**NAD-dependent epimerase/dehydratase (ZMO1374), Zymomonas mobilis**

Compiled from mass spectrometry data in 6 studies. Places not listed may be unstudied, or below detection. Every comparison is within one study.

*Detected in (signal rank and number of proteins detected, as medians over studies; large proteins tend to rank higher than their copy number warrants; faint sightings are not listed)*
- cultured cells | #420 of 1500 (6 studies, 270 to 500)

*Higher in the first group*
- 25% hydrolysate vs minimal medium, in Zymomonas mobilis ZM4 cultures grown anaerobically: 1.6× (n=3)
- 50% hydrolysate vs minimal medium, in Zymomonas mobilis ZM4 cultures grown anaerobically: 1.9× (n=3)
- 100% hydrolysate vs minimal medium, in Zymomonas mobilis ZM4 cultures grown anaerobically: 2.2× (n=3)
- 0.8 M ethanol vs untreated minimal medium, in Zymomonas mobilis ZM4 cultures grown anaerobically: 1.7× (n=3); this study has 2 more such comparisons